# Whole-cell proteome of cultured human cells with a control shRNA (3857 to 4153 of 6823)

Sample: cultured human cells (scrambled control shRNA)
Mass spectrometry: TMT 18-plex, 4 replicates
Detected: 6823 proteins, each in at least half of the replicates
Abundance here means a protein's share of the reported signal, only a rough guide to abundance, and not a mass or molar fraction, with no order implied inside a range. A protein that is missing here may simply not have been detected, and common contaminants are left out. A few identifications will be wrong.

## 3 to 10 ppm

| gene name | name |
| --- | --- |
| AARS2 | Alanine--tRNA ligase, mitochondrial |
| ABCC4 | ATP-binding cassette sub-family C member 4 |
| ABLIM1 | Actin-binding LIM protein 1 |
| ACAD8 | Isobutyryl-CoA dehydrogenase, mitochondrial |
| ADAM17 | Disintegrin and metalloproteinase domain-containing protein 17 |
| AGAP3 | Arf-GAP with GTPase, ANK repeat and PH domain-containing protein 3 |
| AKAP8 | A-kinase anchor protein 8 |
| ANAPC1 | Anaphase-promoting complex subunit 1 |
| ANAPC5 | Anaphase-promoting complex subunit 5 |
| ANKMY2 | Ankyrin repeat and MYND domain-containing protein 2 |
| ANTXR1 | Anthrax toxin receptor 1 |
| ANXA8 | Annexin A8 |
| AP4M1 | AP-4 complex subunit mu-1 |
| ARG2 | Arginase-2, mitochondrial |
| ARHGAP21 | Rho GTPase-activating protein 21 |
| ARHGAP23 | Rho GTPase-activating protein 23 |
| ARHGEF12 | Rho guanine nucleotide exchange factor 12 |
| ARHGEF17 | Rho guanine nucleotide exchange factor 17 |
| ARIH2 | E3 ubiquitin-protein ligase ARIH2 |
| ARMCX2 | Armadillo repeat-containing X-linked protein 2 |
| ASF1A | Histone chaperone ASF1A |
| ASPSCR1 | Tether containing UBX domain for GLUT4 |
| ATG2A | Autophagy-related protein 2 homolog A |
| ATG4C | Cysteine protease ATG4C |
| ATM | Serine-protein kinase ATM |
| ATP11A | Phospholipid-transporting ATPase IH |
| ATP6V1D | V-type proton ATPase subunit D |
| ATRN | Attractin |
| BAG5 | BAG family molecular chaperone regulator 5 |
| BAK1 | Bcl-2 homologous antagonist/killer |
| BECN1 | Beclin-1 |
| BOP1 | Ribosome biogenesis protein BOP1 |
| BRCC3 | Lys-63-specific deubiquitinase BRCC36 |
| BRMS1L | Breast cancer metastasis-suppressor 1-like protein |
| CAMK1 | Calcium/calmodulin-dependent protein kinase type 1 |
| CANT1 | Soluble calcium-activated nucleotidase 1 |
| CCDC12 | Coiled-coil domain-containing protein 12 |
| CCDC88C | Protein Daple |
| CCDC9B | Coiled-coil domain-containing protein 9B |
| CCNA2 | Cyclin-A2 |
| CCND1 | G1/S-specific cyclin-D1 |
| CCNDBP1 | Cyclin-D1-binding protein 1 |
| CD58 | Lymphocyte function-associated antigen 3 |
| CDC42EP4 | Cdc42 effector protein 4 |
| CDKN2C | Cyclin-dependent kinase 4 inhibitor C |
| CEP41 | Centrosomal protein of 41 kDa |
| CHCHD2P9 | Putative coiled-coil-helix-coiled-coil-helix domain-containing protein CHCHD2P9, mitochondrial |
| CHD6 | Chromodomain-helicase-DNA-binding protein 6 |
| CHMP6 | Charged multivesicular body protein 6 |
| CLCN3 | H(+)/Cl(-) exchange transporter 3 |
| CLDND1 | Claudin domain-containing protein 1 |
| COMMD4 | COMM domain-containing protein 4 |
| CREBBP | CREB-binding protein |
| CRELD1 | Protein disulfide isomerase CRELD1 |
| CRLF3 | Cytokine receptor-like factor 3 |
| CRMP1 | Dihydropyrimidinase-related protein 1 |
| CSNK1G3 | Casein kinase I isoform gamma-3 |
| CUTC | Copper homeostasis protein cutC homolog |
| CYP20A1 | Cytochrome P450 20A1 |
| DAG1 | Dystroglycan 1 |
| DBI | Acyl-CoA-binding protein |
| DDRGK1 | DDRGK domain-containing protein 1 |
| DDX54 | ATP-dependent RNA helicase DDX54 |
| DENND10P1 | Putative DENN domain-containing protein 10 B |
| DGLUCY | D-glutamate cyclase, mitochondrial |
| DNAAF10 | Dynein axonemal assembly factor 10 |
| DNAJB12 | DnaJ homolog subfamily B member 12 |
| DNAJB14 | DnaJ homolog subfamily B member 14 |
| DNAJC11 | DnaJ homolog subfamily C member 11 |
| DOCK11 | Dedicator of cytokinesis protein 11 |
| DPF2 | Zinc finger protein ubi-d4 |
| DVL1 | Segment polarity protein dishevelled homolog DVL-1 |
| DYNLT3 | Dynein light chain Tctex-type 3 |
| EAPP | E2F-associated phosphoprotein |
| EGLN1 | Egl nine homolog 1 |
| EHMT1 | Histone-lysine N-methyltransferase EHMT1 |
| EIF1AD | Probable RNA-binding protein EIF1AD |
| EIPR1 | EARP and GARP complex-interacting protein 1 |
| ELP5 | Elongator complex protein 5 |
| EMC3 | ER membrane protein complex subunit 3 |
| ENPP4 | Bis(5'-adenosyl)-triphosphatase ENPP4 |
| EP300 | Histone acetyltransferase p300 |
| ETNK1 | Ethanolamine kinase 1 |
| EXOSC4 | Exosome complex component RRP41 |
| EXTL2 | Exostosin-like 2 |
| FAM120B | Constitutive coactivator of peroxisome proliferator-activated receptor gamma |
| FAM83G | Protein FAM83G |
| FAM98C | Protein FAM98C |
| FAT1 | Protocadherin Fat 1 |
| FDFT1 | Squalene synthase |
| FRA10AC1 | Protein FRA10AC1 |
| FSTL1 | Follistatin-related protein 1 |
| FTSJ3 | pre-rRNA 2'-O-ribose RNA methyltransferase FTSJ3 |
| FZD2 | Frizzled-2 |
| G6PC3 | Glucose-6-phosphatase 3 |
| GALNT4 | Polypeptide N-acetylgalactosaminyltransferase 4 |
| GCLC | Glutamate--cysteine ligase catalytic subunit |
| GGA3 | ADP-ribosylation factor-binding protein GGA3 |
| GINS2 | DNA replication complex GINS protein PSF2 |
| GINS3 | DNA replication complex GINS protein PSF3 |
| GNA15 | Guanine nucleotide-binding protein subunit alpha-15 |
| GOLM2 | Protein GOLM2 |
| GOLT1B | Vesicle transport protein GOT1B |
| GPX1 | Glutathione peroxidase 1 |
| GTF2E2 | Transcription initiation factor IIE subunit beta |
| GTF2H2 | General transcription factor IIH subunit 2 |
| GTF3C4 | General transcription factor 3C polypeptide 4 |
| GTF3C5 | General transcription factor 3C polypeptide 5 |
| GUK1 | Guanylate kinase |
| HACL1 | 2-hydroxyacyl-CoA lyase 1 |
| HAUS3 | HAUS augmin-like complex subunit 3 |
| HDAC6 | Protein deacetylase HDAC6 |
| HECTD4 | Probable E3 ubiquitin-protein ligase HECTD4 |
| HECW1 | E3 ubiquitin-protein ligase HECW1 |
| HECW2 | E3 ubiquitin-protein ligase HECW2 |
| HNMT | Histamine N-methyltransferase |
| HS1BP3 | HCLS1-binding protein 3 |
| ISOC2 | Isochorismatase domain-containing protein 2 |
| ITPRIP | Inositol 1,4,5-trisphosphate receptor-interacting protein |
| JAG1 | Protein jagged-1 |
| KHDC4 | KH homology domain-containing protein 4 |
| KIF14 | Kinesin-like protein KIF14 |
| KIF1C | Kinesin-like protein KIF1C |
| KIF21A | Kinesin-like protein KIF21A |
| KIN | DNA/RNA-binding protein KIN17 |
| LAMTOR1 | Ragulator complex protein LAMTOR1 |
| LARP4 | La-related protein 4 |
| LIG4 | DNA ligase 4 |
| LIX1L | LIX1-like protein |
| LRP10 | Low-density lipoprotein receptor-related protein 10 |
| LRP5 | Low-density lipoprotein receptor-related protein 5 |
| LRRC57 | Leucine-rich repeat-containing protein 57 |
| LRSAM1 | E3 ubiquitin-protein ligase LRSAM1 |
| LSM14B | Protein LSM14 homolog B |
| MACROD1 | ADP-ribose glycohydrolase MACROD1 |
| MAP3K20 | Mitogen-activated protein kinase kinase kinase 20 |
| MAP3K4 | Mitogen-activated protein kinase kinase kinase 4 |
| MAP7D3 | MAP7 domain-containing protein 3 |
| MED1 | Mediator of RNA polymerase II transcription subunit 1 |
| MED15 | Mediator of RNA polymerase II transcription subunit 15 |
| MFN1 | Mitofusin-1 |
| MICAL1 | [F-actin]-monooxygenase MICAL1 |
| MLF2 | Myeloid leukemia factor 2 |
| MLLT1 | Protein ENL |
| MLST8 | Target of rapamycin complex subunit LST8 |
| MMAB | Corrinoid adenosyltransferase MMAB |
| MMGT1 | ER membrane protein complex subunit 5 |
| MMUT | Methylmalonyl-CoA mutase, mitochondrial |
| MRC2 | C-type mannose receptor 2 |
| MRPL33 | Large ribosomal subunit protein bL33m |
| MRPL50 | Large ribosomal subunit protein mL50 |
| MRS2 | Magnesium transporter MRS2 homolog, mitochondrial |
| MTCL2 | Microtubule cross-linking factor 2 |
| MTMR1 | Phosphatidylinositol-3-phosphate phosphatase MTMR1 |
| MTMR14 | Phosphatidylinositol-3,5-bisphosphate 3-phosphatase MTMR14 |
| MTX2 | Metaxin-2 |
| MYD88 | Myeloid differentiation primary response protein MyD88 |
| NCOR1 | Nuclear receptor corepressor 1 |
| NDUFB11 | NADH dehydrogenase [ubiquinone] 1 beta subcomplex subunit 11, mitochondrial |
| NDUFB6 | NADH dehydrogenase [ubiquinone] 1 beta subcomplex subunit 6 |
| NIF3L1 | NIF3-like protein 1 |
| NME3 | Nucleoside diphosphate kinase 3 |
| NME6 | Nucleoside diphosphate kinase 6 |
| NNMT | Nicotinamide N-methyltransferase |
| NOP2 | 28S rRNA (cytosine(4447)-C(5))-methyltransferase |
| NOP58 | Nucleolar protein 58 |
| NRBP1 | Nuclear receptor-binding protein |
| NSMCE3 | Non-structural maintenance of chromosomes element 3 homolog |
| NTMT1 | N-terminal Xaa-Pro-Lys N-methyltransferase 1 |
| NUBP2 | Cytosolic Fe-S cluster assembly factor NUBP2 |
| NUDT12 | NAD-capped RNA hydrolase NUDT12 |
| NUDT14 | Uridine diphosphate glucose pyrophosphatase NUDT14 |
| NUMBL | Numb-like protein |
| NUSAP1 | Nucleolar and spindle-associated protein 1 |
| OARD1 | ADP-ribose glycohydrolase OARD1 |
| OSBPL11 | Oxysterol-binding protein-related protein 11 |
| PANK2 | Pantothenate kinase 2, mitochondrial |
| PANK3 | Pantothenate kinase 3 |
| PAPOLG | Poly(A) polymerase gamma |
| PARD6B | Partitioning defective 6 homolog beta |
| PARG | Poly(ADP-ribose) glycohydrolase |
| PARP12 | Protein mono-ADP-ribosyltransferase PARP12 |
| PARS2 | Probable proline--tRNA ligase, mitochondrial |
| PCCA | Propionyl-CoA carboxylase alpha chain, mitochondrial |
| PCNT | Pericentrin |
| PEDS1 | Plasmanylethanolamine desaturase 1 |
| PHLDA2 | Pleckstrin homology-like domain family A member 2 |
| PIK3CB | Phosphatidylinositol 4,5-bisphosphate 3-kinase catalytic subunit beta isoform |
| PLEKHA3 | Pleckstrin homology domain-containing family A member 3 |
| POGLUT2 | Protein O-glucosyltransferase 2 |
| POLDIP3 | Polymerase delta-interacting protein 3 |
| POLR1C | DNA-directed RNA polymerases I and III subunit RPAC1 |
| POLR1G | DNA-directed RNA polymerase I subunit RPA34 |
| PPL | Periplakin |
| PPP1R37 | Protein phosphatase 1 regulatory subunit 37 |
| PPP2R5C | Serine/threonine-protein phosphatase 2A 56 kDa regulatory subunit gamma isoform |
| PPP4R3B | Serine/threonine-protein phosphatase 4 regulatory subunit 3B |
| PREPL | Prolyl endopeptidase-like |
| PRKRA | Interferon-inducible double-stranded RNA-dependent protein kinase activator A |
| PRPF18 | Pre-mRNA-splicing factor 18 |
| PRRC2B | Protein PRRC2B |
| PRXL2B | Prostamide/prostaglandin F synthase |
| PTGR2 | Prostaglandin reductase 2 |
| PTPRK | Receptor-type tyrosine-protein phosphatase kappa |
| PUM3 | Pumilio homolog 3 |
| QRICH1 | Transcriptional regulator QRICH1 |
| RAB9A | Ras-related protein Rab-9A |
| RABGGTB | Geranylgeranyl transferase type-2 subunit beta |
| RABL6 | Rab-like protein 6 |
| RANBP10 | Ran-binding protein 10 |
| RASA3 | Ras GTPase-activating protein 3 |
| RBM12B | RNA-binding protein 12B |
| RIOK3 | Serine/threonine-protein kinase RIO3 |
| RNF5 | E3 ubiquitin-protein ligase RNF5 |
| RPP38 | Ribonuclease P protein subunit p38 |
| RPUSD2 | Pseudouridylate synthase RPUSD2 |
| RRM2 | Ribonucleoside-diphosphate reductase subunit M2 |
| SARDH | Sarcosine dehydrogenase, mitochondrial |
| SBF1 | Myotubularin-related protein 5 |
| SCPEP1 | Retinoid-inducible serine carboxypeptidase |
| SDF2L1 | Stromal cell-derived factor 2-like protein 1 |
| SHARPIN | Sharpin |
| SHOC2 | Leucine-rich repeat protein SHOC-2 |
| SIRT1 | NAD-dependent protein deacetylase sirtuin-1 |
| SIRT2 | NAD-dependent protein deacetylase sirtuin-2 |
| SLC16A7 | Monocarboxylate transporter 2 |
| SLC17A5 | Sialin |
| SLC35B2 | Adenosine 3'-phospho 5'-phosphosulfate transporter 1 |
| SLC43A3 | Equilibrative nucleobase transporter 1 |
| SLC44A1 | Choline transporter-like protein 1 |
| SLC7A11 | Cystine/glutamate transporter |
| SLC9A7 | Sodium/hydrogen exchanger 7 |
| SMAP2 | Stromal membrane-associated protein 2 |
| SMARCD1 | SWI/SNF-related matrix-associated actin-dependent regulator of chromatin subfamily D member 1 |
| SMG8 | Nonsense-mediated mRNA decay factor SMG8 |
| SNUPN | Snurportin-1 |
| SNX17 | Sorting nexin-17 |
| SOWAHC | Ankyrin repeat domain-containing protein SOWAHC |
| SPAG1 | Sperm-associated antigen 1 |
| SPAG5 | Sperm-associated antigen 5 |
| SPANXD | Sperm protein associated with the nucleus on the X chromosome D |
| SPATA20 | Spermatogenesis-associated protein 20 |
| SPCS1 | Signal peptidase complex subunit 1 |
| SPIN1 | Spindlin-1 |
| SPINDOC | Spindlin interactor and repressor of chromatin-binding protein |
| SPRY4 | Protein sprouty homolog 4 |
| SRGAP1 | SLIT-ROBO Rho GTPase-activating protein 1 |
| SRPK1 | SRSF protein kinase 1 |
| SSU72 | RNA polymerase II subunit A C-terminal domain phosphatase SSU72 |
| STAT2 | Signal transducer and activator of transcription 2 |
| STEEP1 | STING ER exit protein |
| STX10 | Syntaxin-10 |
| SUZ12 | Polycomb protein SUZ12 |
| TANK | TRAF family member-associated NF-kappa-B activator |
| TBC1D10B | TBC1 domain family member 10B |
| TCEAL4 | Transcription elongation factor A protein-like 4 |
| TDP1 | Tyrosyl-DNA phosphodiesterase 1 |
| TERF2IP | Telomeric repeat-binding factor 2-interacting protein 1 |
| TGFBR2 | TGF-beta receptor type-2 |
| THEM6 | Protein THEM6 |
| TIMM29 | Mitochondrial import inner membrane translocase subunit Tim29 |
| TJAP1 | Tight junction-associated protein 1 |
| TMEM63B | Mechanosensitive cation channel TMEM63B |
| TMEM9B | Transmembrane protein 9B |
| TMUB2 | Transmembrane and ubiquitin-like domain-containing protein 2 |
| TOR1B | Torsin-1B |
| TP53BP2 | Apoptosis-stimulating of p53 protein 2 |
| TRAPPC4 | Trafficking protein particle complex subunit 4 |
| TRUB1 | Pseudouridylate synthase TRUB1 |
| TTI1 | TELO2-interacting protein 1 homolog |
| TTYH3 | Protein tweety homolog 3 |
| TUBGCP4 | Gamma-tubulin complex component 4 |
| TYSND1 | Peroxisomal leader peptide-processing protease |
| UBAC2 | Ubiquitin-associated domain-containing protein 2 |
| UBE2G2 | Ubiquitin-conjugating enzyme E2 G2 |
| UCKL1 | Uridine-cytidine kinase-like 1 |
| URI1 | Unconventional prefoldin RPB5 interactor 1 |
| USP13 | Ubiquitin carboxyl-terminal hydrolase 13 |
| USP25 | Ubiquitin carboxyl-terminal hydrolase 25 |
| UTP4 | U3 small nucleolar RNA-associated protein 4 homolog |
| VCPIP1 | Deubiquitinating protein VCPIP1 |
| VIPR1 | Vasoactive intestinal polypeptide receptor 1 |
| VPS35L | VPS35 endosomal protein-sorting factor-like |
| VSNL1 | Visinin-like protein 1 |
| WDR43 | WD repeat-containing protein 43 |
| WDR45B | WD repeat domain phosphoinositide-interacting protein 3 |
| WDR47 | WD repeat-containing protein 47 |
| WNK3 | Serine/threonine-protein kinase WNK3 |
| XYLT2 | Xylosyltransferase 2 |
| YIPF3 | Protein YIPF3 |
| YPEL5 | Protein yippee-like 5 |
| ZCCHC8 | Zinc finger CCHC domain-containing protein 8 |
| ZDHHC17 | Palmitoyltransferase ZDHHC17 |
| ZMYM3 | Zinc finger MYM-type protein 3 |
| ZMYM4 | Zinc finger MYM-type protein 4 |
| ZNF136 | Zinc finger protein 136 |
| ZNFX1 | NFX1-type zinc finger-containing protein 1 |